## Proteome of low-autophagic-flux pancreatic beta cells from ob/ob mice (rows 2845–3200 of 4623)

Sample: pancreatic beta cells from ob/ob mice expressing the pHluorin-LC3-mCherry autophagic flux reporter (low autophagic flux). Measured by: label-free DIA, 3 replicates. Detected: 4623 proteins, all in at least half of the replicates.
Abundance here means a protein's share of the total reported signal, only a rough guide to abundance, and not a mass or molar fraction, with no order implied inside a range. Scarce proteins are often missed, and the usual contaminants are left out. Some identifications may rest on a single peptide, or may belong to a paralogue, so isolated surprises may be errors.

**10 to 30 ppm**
* Abcd1 (ATP-binding cassette sub-family D member 1)
* Abhd10 (Palmitoyl-protein thioesterase ABHD10, mitochondrial)
* Acad11 (Acyl-CoA dehydrogenase family member 11)
* Acbd5 (Acyl-CoA-binding domain-containing protein 5)
* Acsl1 (Long-chain-fatty-acid--CoA ligase 1)
* Adissp (Adipose-secreted signaling protein)
* Adprh (ADP-ribosylhydrolase ARH1)
* Agap1 (Arf-GAP with GTPase, ANK repeat and PH domain-containing protein 1)
* Agps (Alkyldihydroxyacetonephosphate synthase, peroxisomal)
* Akap8l (A-kinase anchor protein 8-like)
* ALDOB (Fructose-bisphosphate aldolase B)
* Alg1 (Chitobiosyldiphosphodolichol beta-mannosyltransferase)
* Alg9 (Alpha-1,2-mannosyltransferase ALG9)
* Amacr (Alpha-methylacyl-CoA racemase)
* Anapc1 (Anaphase-promoting complex subunit 1)
* Ankfy1 (Rabankyrin-5)
* ANKH (Mineralization regulator ANKH)
* Ano6 (Anoctamin-6)
* ANXA2P2/ANXA2 (Putative annexin A2-like protein)
* Apex1 (DNA repair nuclease/redox regulator APEX1)
* Apip (Methylthioribulose-1-phosphate dehydratase)
* Arg2 (Arginase-2, mitochondrial)
* Arhgef7 (Rho guanine nucleotide exchange factor 7)
* ARIH1 (E3 ubiquitin-protein ligase ARIH1)
* Armc8 (Armadillo repeat-containing protein 8)
* Armcx2 (Armadillo repeat-containing X-linked protein 2)
* Atp6ap2 (Renin receptor)
* Atxn2 (Ataxin-2)
* Atxn2l (Ataxin-2-like protein)
* B4galt1 (Beta-1,4-galactosyltransferase 1)
* B4GAT1 (Beta-1,4-glucuronyltransferase 1)
* Bag1 (BAG family molecular chaperone regulator 1)
* Bak1 (Bcl-2 homologous antagonist/killer)
* Bccip (BRCA2 and CDKN1A-interacting protein)
* Bckdk (Branched-chain alpha-ketoacid dehydrogenase kinase)
* Bcr (Breakpoint cluster region protein)
* Birc6 (Dual E2 ubiquitin-conjugating enzyme/E3 ubiquitin-protein ligase BIRC6)
* Bloc1s1 (Biogenesis of lysosome-related organelles complex 1 subunit 1)
* Brcc3 (Lys-63-specific deubiquitinase BRCC36)
* Brk1 (Protein BRICK1)
* C2cd2l (Phospholipid transfer protein C2CD2L)
* Calu (Calumenin)
* Cand2 (Cullin-associated NEDD8-dissociated protein 2)
* Cant1 (Soluble calcium-activated nucleotidase 1)
* Capg (Macrophage-capping protein)
* Carhsp1 (Calcium-regulated heat stable protein 1)
* CARM1 (Histone-arginine methyltransferase CARM1)
* Carmil1 (F-actin-uncapping protein LRRC16A)
* Cbs (Cystathionine beta-synthase)
* Ccdc127 (Coiled-coil domain-containing protein 127)
* Ccdc91 (Coiled-coil domain-containing protein 91)
* Cd47 (Leukocyte surface antigen CD47)
* Cdc42bpb (Serine/threonine-protein kinase MRCK beta)
* Cdc42bpg (Serine/threonine-protein kinase MRCK gamma)
* CDC73 (Parafibromin)
* Cdh2 (Cadherin-2)
* Cdkn1b (Cyclin-dependent kinase inhibitor 1B)
* Cep97 (Centrosomal protein of 97 kDa)
* Chchd6 (MICOS complex subunit Mic25)
* Chd2/Chd1/Chd8 (Chromodomain-helicase-DNA-binding protein 2)
* Chic1/Chic2 (Cysteine-rich hydrophobic domain-containing protein 1)
* Chid1 (Chitinase domain-containing protein 1)
* Chka (Choline kinase alpha)
* Chordc1 (Cysteine and histidine-rich domain-containing protein 1)
* Ciapin1 (Anamorsin)
* Cirbp (Cold-inducible RNA-binding protein)
* Clcc1 (Chloride channel CLIC-like protein 1)
* Clic4 (Chloride intracellular channel protein 4)
* CNOT3 (CCR4-NOT transcription complex subunit 3)
* Cnot6l (CCR4-NOT transcription complex subunit 6-like)
* COL11A1 (Collagen alpha-1(XI) chain)
* Col6a6 (Collagen alpha-6(VI) chain)
* Commd5 (COMM domain-containing protein 5)
* Coq3 (Ubiquinone biosynthesis O-methyltransferase, mitochondrial)
* Coq9 (Ubiquinone biosynthesis protein COQ9, mitochondrial)
* CP (Ceruloplasmin)
* Cpsf2 (Cleavage and polyadenylation specificity factor subunit 2)
* Crip2 (Cysteine-rich protein 2)
* Crnkl1 (Crooked neck-like protein 1)
* Csnk1g1 (Casein kinase I isoform gamma-1)
* CUL1 (Cullin-1)
* Cyb5a (Cytochrome b5)
* Cyld (Ubiquitin carboxyl-terminal hydrolase CYLD)
* Cyp51a1 (Lanosterol 14-alpha demethylase)
* Cystm1 (Cysteine-rich and transmembrane domain-containing protein 1)
* DCAF7 (DDB1- and CUL4-associated factor 7)
* DCUN1D1 (DCN1-like protein 1)
* Ddi2 (Protein DDI1 homolog 2)
* Ddx47 (Probable ATP-dependent RNA helicase DDX47)
* Ddx50 (ATP-dependent RNA helicase DDX50)
* DENND10P1/DENND10 (Putative DENN domain-containing protein 10 B)
* Derl2 (Derlin-2)
* Derl3 (Derlin-3)
* Dhx30 (ATP-dependent RNA helicase DHX30)
* Dhx36 (ATP-dependent DNA/RNA helicase DHX36)
* Dkc1 (H/ACA ribonucleoprotein complex subunit DKC1)
* Dnajc2 (DnaJ homolog subfamily C member 2)
* Dnajc9 (DnaJ homolog subfamily C member 9)
* Dnm1 (Dynamin-1)
* Ecm1 (Extracellular matrix protein 1)
* Ecsit (Evolutionarily conserved signaling intermediate in Toll pathway, mitochondrial)
* Efemp1 (EGF-containing fibulin-like extracellular matrix protein 1)
* Ehhadh (Peroxisomal bifunctional enzyme)
* Eloa (Elongin-A)
* Enah (Protein enabled homolog)
* Endod1 (Endonuclease domain-containing 1 protein)
* ENSA/ARPP19 (Alpha-endosulfine)
* Ergic3 (Endoplasmic reticulum-Golgi intermediate compartment protein 3)
* ERI3 (ERI1 exoribonuclease 3)
* Ern1 (Serine/threonine-protein kinase/endoribonuclease IRE1)
* EXOC3 (Exocyst complex component 3)
* F13A1 (Coagulation factor XIII A chain)
* Fabp5 (Fatty acid-binding protein 5)
* Fam177a1 (Protein FAM177A1)
* Fam20c (Extracellular serine/threonine protein kinase FAM20C)
* Fam234a (Protein FAM234A)
* Fam98a (Protein FAM98A)
* Fen1 (Flap endonuclease 1)
* Fermt2 (Fermitin family homolog 2)
* Fgg (Fibrinogen gamma chain)
* Flad1 (FAD synthase)
* Fn3krp (Ketosamine-3-kinase)
* Fth1 (Ferritin heavy chain)
* Galc (Galactocerebrosidase)
* Gart (Trifunctional purine biosynthetic protein adenosine-3)
* Gba2 (Non-lysosomal glucosylceramidase)
* Gdap2 (Ganglioside-induced differentiation-associated protein 2)
* Glmp (Glycosylated lysosomal membrane protein)
* Gnpda2 (Glucosamine-6-phosphate deaminase 2)
* Golga1 (Golgin subfamily A member 1)
* GOLGA7 (Golgin subfamily A member 7)
* Gopc (Golgi-associated PDZ and coiled-coil motif-containing protein)
* Gpsm1 (G-protein-signaling modulator 1)
* Gtf3c4 (General transcription factor 3C polypeptide 4)
* H2-D1 (H-2 class I histocompatibility antigen, alpha chain)
* Habp4 (Intracellular hyaluronan-binding protein 4)
* Hdgfl3 (Hepatoma-derived growth factor-related protein 3)
* Heatr5b (HEAT repeat-containing protein 5B)
* HERC4 (Probable E3 ubiquitin-protein ligase HERC4)
* HEXIM1 (Protein HEXIM1)
* Hs1bp3 (HCLS1-binding protein 3)
* Hsdl2 (Hydroxysteroid dehydrogenase-like protein 2)
* Htatsf1 (17S U2 SnRNP complex component HTATSF1)
* Igbp1 (Immunoglobulin-binding protein 1)
* Ilkap (Integrin-linked kinase-associated serine/threonine phosphatase 2C)
* Impact (Protein IMPACT)
* Ints10 (Integrator complex subunit 10)
* INTS3 (Integrator complex subunit 3)
* Ints6 (Integrator complex subunit 6)
* Ints7 (Integrator complex subunit 7)
* Ints9 (Integrator complex subunit 9)
* Isca1 (Iron-sulfur cluster assembly 1 homolog, mitochondrial)
* Iscu (Iron-sulfur cluster assembly enzyme ISCU)
* IST1 (IST1 homolog)
* Iws1 (Protein IWS1 homolog)
* KDELR2 (ER lumen protein-retaining receptor 2)
* Keap1 (Kelch-like ECH-associated protein 1)
* Kif17 (Kinesin-like protein KIF17)
* Kif3a (Kinesin-like protein KIF3A)
* LDHB (L-lactate dehydrogenase B chain)
* Lemd2 (LEM domain-containing protein 2)
* Lpcat1 (Lysophosphatidylcholine acyltransferase 1)
* Lrch1 (Leucine-rich repeat and calponin homology domain-containing protein 1)
* Lsr (Lipolysis-stimulated lipoprotein receptor)
* Lzic (Protein LZIC)
* Maco1 (Macoilin)
* Madd (MAP kinase-activating death domain protein)
* Maip1 (m-AAA protease-interacting protein 1, mitochondrial)
* Man2a2 (Alpha-mannosidase 2x)
* Map2k4 (Dual specificity mitogen-activated protein kinase kinase 4)
* Mapk14 (Mitogen-activated protein kinase 14)
* Mark3 (MAP/microtubule affinity-regulating kinase 3)
* Max (Protein max)
* MBD2 (Methyl-CpG-binding domain protein 2)
* MBLAC2 (Acyl-coenzyme A thioesterase MBLAC2)
* Mcat (Malonyl-CoA-acyl carrier protein transacylase, mitochondrial)
* Memo1 (Protein MEMO1)
* Mga (MAX gene-associated protein)
* Mios (GATOR2 complex protein MIOS)
* Mlxipl (Carbohydrate-responsive element-binding protein)
* Mmaa (Methylmalonic aciduria type A homolog, mitochondrial)
* Mrpl11 (Large ribosomal subunit protein uL11m)
* Mrpl15 (Large ribosomal subunit protein uL15m)
* Mrpl2 (Large ribosomal subunit protein uL2m)
* Mrpl21 (Large ribosomal subunit protein bL21m)
* Mrpl23 (Large ribosomal subunit protein uL23m)
* Mrpl46 (Large ribosomal subunit protein mL46)
* Mrps17 (Small ribosomal subunit protein uS17m)
* Mrps28 (Small ribosomal subunit protein bS1m)
* Mrps30 (Large ribosomal subunit protein mL65)
* Msra (Mitochondrial peptide methionine sulfoxide reductase)
* MT2A/MT1E/MT1G/… (Metallothionein-2)
* Mta1 (Metastasis-associated protein MTA1)
* Mtnd5 (NADH-ubiquinone oxidoreductase chain 5)
* Mtpap (Poly(A) RNA polymerase, mitochondrial)
* Naa30 (N-alpha-acetyltransferase 30)
* Ncam1 (Neural cell adhesion molecule 1)
* Ndufaf5 (Arginine-hydroxylase NDUFAF5, mitochondrial)
* Ndufb1 (NADH dehydrogenase [ubiquinone] 1 beta subcomplex subunit 1)
* NFYB (Nuclear transcription factor Y subunit beta)
* Nif3l1 (NIF3-like protein 1)
* Nit2 (Omega-amidase NIT2)
* Nln (Neurolysin, mitochondrial)
* Nop10 (H/ACA ribonucleoprotein complex subunit 3)
* NRF1 (Nuclear respiratory factor 1)
* Nup107 (Nuclear pore complex protein Nup107)
* Nup35 (Nucleoporin NUP35)
* Nup37 (Nucleoporin Nup37)
* ORMDL2/ORMDL3/ORMDL1 (ORM1-like protein 2)
* Oxr1 (Oxidation resistance protein 1)
* Pacc1 (Proton-activated chloride channel)
* Pacsin1 (Protein kinase C and casein kinase substrate in neurons protein 1)
* Pawr (PRKC apoptosis WT1 regulator protein)
* Pcid2 (PCI domain-containing protein 2)
* PCNA (Proliferating cell nuclear antigen)
* PCP4 (Calmodulin regulator protein PCP4)
* Pelo (Protein pelota homolog)
* Pex7 (Peroxisomal targeting signal 2 receptor)
* PFDN6 (Prefoldin subunit 6)
* Phactr1 (Phosphatase and actin regulator 1)
* Phyhip (Phytanoyl-CoA hydroxylase-interacting protein)
* Pi4ka (Phosphatidylinositol 4-kinase alpha)
* Pigt (GPI-anchor transamidase component PIGT)
* Pkp4 (Plakophilin-4)
* Pla2g15 (Lysosomal phospholipase A and acyltransferase)
* Plekha6 (Pleckstrin homology domain-containing family A member 6)
* Plrg1 (Pleiotropic regulator 1)
* Pnn (Pinin)
* Pofut1 (GDP-fucose protein O-fucosyltransferase 1)
* Polr2c (DNA-directed RNA polymerase II subunit RPB3)
* POLR2G (DNA-directed RNA polymerase II subunit RPB7)
* Pomgnt2 (Protein O-linked-mannose beta-1,4-N-acetylglucosaminyltransferase 2)
* Pon2 (Serum paraoxonase/arylesterase 2)
* Ppp1r1a (Protein phosphatase 1 regulatory subunit 1A)
* Ppp1r21 (Protein phosphatase 1 regulatory subunit 21)
* Ppp6r1 (Serine/threonine-protein phosphatase 6 regulatory subunit 1)
* Pptc7 (Protein phosphatase PTC7 homolog)
* Prkar2a (cAMP-dependent protein kinase type II-alpha regulatory subunit)
* Prmt5 (Protein arginine N-methyltransferase 5)
* Prpf31 (U4/U6 small nuclear ribonucleoprotein Prp31)
* Prrc2c (Protein PRRC2C)
* PSMG3 (Proteasome assembly chaperone 3)
* Ptges2 (Prostaglandin E synthase 2)
* Ptrhd1 (Putative peptidyl-tRNA hydrolase PTRHD1)
* Pus10 (tRNA pseudouridine synthase Pus10)
* Pwwp3b (PWWP domain-containing DNA repair factor 3B)
* Qtrt2 (Queuine tRNA-ribosyltransferase accessory subunit 2)
* Rab9a (Ras-related protein Rab-9A)
* Rab9b (Ras-related protein Rab-9B)
* Rabep2 (Rab GTPase-binding effector protein 2)
* Rabgef1 (Rab5 GDP/GTP exchange factor)
* Rae1 (mRNA export factor)
* RBMS1/RBMS3 (RNA-binding motif, single-stranded-interacting protein 1)
* Rcbtb1 (RCC1 and BTB domain-containing protein 1)
* RCC1 (Regulator of chromosome condensation)
* Rcor1 (REST corepressor 1)
* Reps1/Reps2 (RalBP1-associated Eps domain-containing protein 1)
* Rere (Arginine-glutamic acid dipeptide repeats protein)
* Rfc5 (Replication factor C subunit 5)
* Rfk (Riboflavin kinase)
* Riok3 (Serine/threonine-protein kinase RIO3)
* Rmc1 (Regulator of MON1-CCZ1 complex)
* Rnf114 (E3 ubiquitin-protein ligase RNF114)
* Rnf126 (E3 ubiquitin-protein ligase RNF126)
* Rnf20 (E3 ubiquitin-protein ligase BRE1A)
* Rnf214 (RING finger protein 214)
* RNF7 (RING-box protein 2)
* Rngtt (mRNA-capping enzyme)
* Rpl22l1 (Ribosomal protein eL22-like 1)
* Rprd1a (Regulation of nuclear pre-mRNA domain-containing protein 1A)
* Rprd2 (Regulation of nuclear pre-mRNA domain-containing protein 2)
* RRAS2 (Ras-related protein R-Ras2)
* Rufy2 (RUN and FYVE domain-containing protein 2)
* Saal1 (Protein SAAL1)
* Sarm1 (NAD(+) hydrolase SARM1)
* SCYL3 (Protein-associating with the carboxyl-terminal domain of ezrin)
* Sec22a (Vesicle-trafficking protein SEC22a)
* Serpina10 (Protein Z-dependent protease inhibitor)
* Sf3b5 (Splicing factor 3B subunit 5)
* Sh3glb2 (Endophilin-B2)
* Sh3pxd2a (SH3 and PX domain-containing protein 2A)
* Shpk (Sedoheptulokinase)
* Slc25a10 (Mitochondrial dicarboxylate carrier)
* Slc25a24 (Mitochondrial adenyl nucleotide antiporter SLC25A24)
* Slc25a33/Slc25a36 (Solute carrier family 25 member 33)
* Slc7a1 (High affinity cationic amino acid transporter 1)
* Smpdl3a (Cyclic GMP-AMP phosphodiesterase SMPDL3A)
* Sntb2 (Beta-2-syntrophin)
* Snx17 (Sorting nexin-17)
* Snx27 (Sorting nexin-27)
* Sorcs2 (VPS10 domain-containing receptor SorCS2)
* Sphk2 (Sphingosine kinase 2)
* Sra1 (Steroid receptor RNA activator 1)
* Srrm1 (Serine/arginine repetitive matrix protein 1)
* Stk38l (Serine/threonine-protein kinase 38-like)
* Strbp (Spermatid perinuclear RNA-binding protein)
* STRIP1 (Striatin-interacting protein 1)
* STRN (Striatin)
* Svip (Small VCP/p97-interacting protein)
* Synrg (Synergin gamma)
* Tars3 (Threonine--tRNA ligase 2, cytoplasmic)
* Tbce (Tubulin-specific chaperone E)
* Tbl3 (Transducin beta-like protein 3)
* Terf2ip (Telomeric repeat-binding factor 2-interacting protein 1)
* Tgfbrap1 (Transforming growth factor-beta receptor-associated protein 1)
* Thoc6 (THO complex subunit 6 homolog)
* Timm22 (Mitochondrial import inner membrane translocase subunit Tim22)
* Timmdc1 (Complex I assembly factor TIMMDC1, mitochondrial)
* TIPRL (TIP41-like protein)
* Tmcc3 (Transmembrane and coiled-coil domain protein 3)
* Tmco1 (Calcium load-activated calcium channel)
* Tmed1 (Transmembrane emp24 domain-containing protein 1)
* Tmem104 (Transmembrane protein 104)
* Tmem9 (Proton-transporting V-type ATPase complex assembly regulator TMEM9)
* Tor1aip2 (Torsin-1A-interacting protein 2)
* Tpd52l1 (Tumor protein D53)
* Tpk1 (Thiamine pyrophosphokinase 1)
* Trappc12 (Trafficking protein particle complex subunit 12)
* Trim25 (E3 ubiquitin/ISG15 ligase TRIM25)
* Trim3 (Tripartite motif-containing protein 3)
* Trim56 (E3 ubiquitin-protein ligase TRIM56)
* Trmt1 (tRNA (guanine(26)-N(2))-dimethyltransferase)
* Trmt2a (tRNA (uracil-5-)-methyltransferase homolog A)
* Trmt5 (tRNA (guanine(37)-N(1))-methyltransferase)
* Tsc22d1 (TSC22 domain family protein 1)
* Tubal3 (Tubulin alpha chain-like 3)
* TUSC3 (Dolichyl-diphosphooligosaccharide--protein glycosyltransferase subunit TUSC3)
* TXNL4A (Thioredoxin-like protein 4A)
* UBE2H (Ubiquitin-conjugating enzyme E2 H)
* Ube2v2 (Ubiquitin-conjugating enzyme E2 variant 2)
* Ube2z (Ubiquitin-conjugating enzyme E2 Z)
* Ube4a (Ubiquitin conjugation factor E4 A)
* Ube4b (Ubiquitin conjugation factor E4 B)
* UBL5 (Ubiquitin-like protein 5)
* Uck2 (Uridine-cytidine kinase 2)
* Uprt (Uracil phosphoribosyltransferase homolog)
* Ush1c (Harmonin)
* Vasp (Vasodilator-stimulated phosphoprotein)
* Vipas39 (Spermatogenesis-defective protein 39 homolog)
* Vma22 (Vacuolar ATPase assembly protein VMA22)
* Vps13a (Intermembrane lipid transfer protein VPS13A)
* Vps26c (Vacuolar protein sorting-associated protein 26C)
* VPS33A (Vacuolar protein sorting-associated protein 33A)
* Vps36 (Vacuolar protein-sorting-associated protein 36)
* VSNL1 (Visinin-like protein 1)
* Vwf (von Willebrand factor)
* Washc4 (WASH complex subunit 4)
* Wbp2 (WW domain-binding protein 2)
* Wdr4 (tRNA (guanine-N(7)-)-methyltransferase non-catalytic subunit WDR4)
* Wipi1 (WD repeat domain phosphoinositide-interacting protein 1)
* Wipi2 (WD repeat domain phosphoinositide-interacting protein 2)
* Wls (Protein wntless homolog)
* Xpo4 (Exportin-4)
* Xpot (Exportin-T)
* Znf622 (Cytoplasmic 60S subunit biogenesis factor ZNF622)
* Znf638 (Zinc finger protein 638)